== Sbno1, Protein strawberry notch homolog 1, Rattus norvegicus ==

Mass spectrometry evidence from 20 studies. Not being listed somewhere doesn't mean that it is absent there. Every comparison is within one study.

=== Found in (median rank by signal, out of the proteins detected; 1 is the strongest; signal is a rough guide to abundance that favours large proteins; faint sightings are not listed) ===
  INS-1 832/13 cells — no. 880 of 3200 (1 study)
  heart primordium — no. 1600 of 7200 (1 study)
  primitive heart tube — no. 2000 of 7100 (1 study)
  testis — no. 1700 of 4200 (2 studies, 1300 to 2100)
  spleen — no. 1500 of 2600 (1 study)
  spermatids — no. 2100 of 4200 (1 study)
  INS-1 cells — no. 2300 of 5000 (1 study)
  PC12 cells — no. 2100 of 3900 (1 study)
  spermatocytes — no. 2200 of 4300 (1 study)
  hippocampus — no. 2800 of 6500 (2 studies, 1200 to 4400)
  R28 cells — no. 2400 of 4200 (1 study)
  INS-1E cells — no. 3900 of 10000 (1 study)
  prostate — no. 2400 of 3900 (1 study)
  kidney — no. 3800 of 7600 (2 studies)
  cultured neuronal cells — no. 3500 of 6300 (1 study)
  cerebellum molecular layer — no. 3600 of 5100 (1 study)
  NR8383 cells — no. 3900 of 6000 (1 study)
  frontal cortex — no. 4400 of 6700 (1 study)
  lung — no. 4900 of 7600 (2 studies, 3300 to 6500)

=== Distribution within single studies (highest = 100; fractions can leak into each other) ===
  testis 100, lung 44, skeletal muscle 33, kidney 29
  fractions of INS-1E cells: cytoplasm 100, whole 44, membranes 11, nucleus 6

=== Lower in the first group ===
  7-day myotubes vs undifferentiated myoblasts [membrane-enriched fraction of rat L6 myoblast cell line differentiated into myotubes]: 1.4× (n=3)

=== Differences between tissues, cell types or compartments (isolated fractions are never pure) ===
  cytoplasm vs total lysate [Rattus norvegicus INS-1E cells]: 1.7× higher (n=3)
  membrane fraction vs total lysate [Rattus norvegicus INS-1E cells]: 4.9× lower (n=3)
  nucleus vs total lysate [Rattus norvegicus INS-1E cells]: 7.2× lower (n=3)
  testis vs kidney [Rattus norvegicus]: 3.4× higher (n=4)